Uncharacterized protein YvlB (yvlB) in Bacillus subtilis

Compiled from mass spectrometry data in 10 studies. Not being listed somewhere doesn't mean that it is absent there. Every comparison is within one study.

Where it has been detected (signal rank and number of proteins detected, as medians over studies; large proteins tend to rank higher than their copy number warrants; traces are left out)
- pellicle biofilm [rank 500 of 2500 (1 study)]
- cultured cells [rank 440 of 1700 (7 studies, 160 to 620)]
- spores [rank 450 of 1300 (1 study)]
- spores and germinating cells [rank 620 of 1500 (1 study)]

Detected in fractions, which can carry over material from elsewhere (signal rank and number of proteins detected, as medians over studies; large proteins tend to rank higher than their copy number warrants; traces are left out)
- cultured cells, soluble fraction [rank 390 of 1700 (1 study)]

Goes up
- 75 g/L surfactin (10 min) vs untreated [Bacillus subtilis strain 168 (KM0) cells grown in mineral salt medium]: 1.9x (n=3)
- 3% ethanol (60 min) vs untreated [Bacillus subtilis PY79 wild-type cells]: 3.8x (n=3)
- 3% ethanol (60 min) vs untreated, in stressosome deletion strain [Bacillus subtilis PY79 cells with clean deletion of rsbRA-rsbS and all other stressosome components]: 3.6x (n=3)
- 3% ethanol (60 min) vs untreated, in rsbRA/rsbS stop-codon strain [Bacillus subtilis PY79 cells with stop codons in rsbRA and rsbS and deletion of other stressosome components]: 3.3x (n=3)
- 20 h vs 8 h of biofilm growth [pellicle biofilm of Bacillus subtilis NCIB 3610]: 2.9x (n=3)
- 32 h vs 8 h of biofilm growth [pellicle biofilm of Bacillus subtilis NCIB 3610]: 3.6x (n=3)